Escherichia coli ybaT (Inner membrane transport protein YbaT) [P77400]

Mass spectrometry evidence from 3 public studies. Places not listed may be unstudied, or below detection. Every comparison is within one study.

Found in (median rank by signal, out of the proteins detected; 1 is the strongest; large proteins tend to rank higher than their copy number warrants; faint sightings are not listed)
biofilm	rank 1200 of 2500 (1 study)

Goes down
Escherichia coli K-12 MG1655 cells grown in Gutnick minimal medium and nitrogen-starved for 24 h | hfq deletion vs wild type | 2.3× (n=3)
Escherichia coli BW25113 cells grown in Mueller Hinton broth, stationary phase | tolC ybjP double deletion vs wild type, stationary phase | 2.3× (n=3)